Map7d1 – MAP7 domain-containing protein 1 isoform X1, Cavia porcellus

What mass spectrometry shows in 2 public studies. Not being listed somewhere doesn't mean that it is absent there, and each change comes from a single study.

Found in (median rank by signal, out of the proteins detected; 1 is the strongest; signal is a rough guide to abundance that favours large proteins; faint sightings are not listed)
choroid  no. 2600 of 6700 (1 study)
sclera  no. 3200 of 6100 (1 study)
retina  no. 3300 of 6600 (1 study)

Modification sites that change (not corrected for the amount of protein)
S389 phosphorylation (XP_013009420.1): aortic constriction plus isoproterenol heart failure vs sham control — left ventricle free wall of guinea pig hearts — 2.2× higher (n=4)
S389 phosphorylation (XP_013009420.1): SB p38 inhibitor treatment vs no inhibitor, both in aortic constriction plus isoproterenol heart failure — left ventricle free wall of guinea pig hearts — 2.4× lower (n=4)
S393 phosphorylation (XP_013009420.1): aortic constriction plus isoproterenol heart failure vs sham control — left ventricle free wall of guinea pig hearts — 1.5× higher (n=4)
S393 phosphorylation (XP_013009420.1): SB p38 inhibitor treatment vs no inhibitor, both in aortic constriction plus isoproterenol heart failure — left ventricle free wall of guinea pig hearts — 1.8× lower (n=4)
S495 phosphorylation (XP_013009420.1): aortic constriction plus isoproterenol heart failure vs sham control — left ventricle free wall of guinea pig hearts — 1.7× lower (n=4)